# SLC38A1, Solute carrier family 38 member 1, Bos taurus [F1MTX9]

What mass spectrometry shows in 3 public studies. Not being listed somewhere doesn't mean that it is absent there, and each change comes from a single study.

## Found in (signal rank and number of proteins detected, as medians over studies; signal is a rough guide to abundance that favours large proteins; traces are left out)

  myoblasts [rank 420 of 4800 (1 study)]
  MDBK cells [rank 2000 of 3100 (1 study)]
  MDBK cells (Bos taurus with Caprine alphaherpesvirus 1) [rank 2000 of 3100 (1 study)]

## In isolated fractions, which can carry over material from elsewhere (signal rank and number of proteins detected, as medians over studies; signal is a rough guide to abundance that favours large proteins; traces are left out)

  rod outer segments, membranes [rank 620 of 2900 (1 study)]

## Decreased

  conventional differentiation medium vs undifferentiated myoblasts in myoblast medium [primary bovine myoblast lines derived from skeletal muscle and expanded in culture]: 1.9× (n=2)